Coatomer subunit beta (A0A287KUM9), Hordeum vulgare

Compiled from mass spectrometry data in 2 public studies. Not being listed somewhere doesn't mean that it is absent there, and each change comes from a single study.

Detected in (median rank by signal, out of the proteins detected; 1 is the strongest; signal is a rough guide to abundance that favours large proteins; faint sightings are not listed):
- root; rank 510 of 1900 (1 study)
- root tip; rank 1100 of 3900 (1 study)
- shoot; rank 990 of 1800 (1 study)

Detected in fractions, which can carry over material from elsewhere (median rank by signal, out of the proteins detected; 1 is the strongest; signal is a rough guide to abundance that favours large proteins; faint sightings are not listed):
- root tip, chromosome-depleted fraction; rank 680 of 4200 (1 study)

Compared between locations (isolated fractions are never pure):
- shoot vs root, untreated — Hordeum vulgare — 2.9x lower (n=3)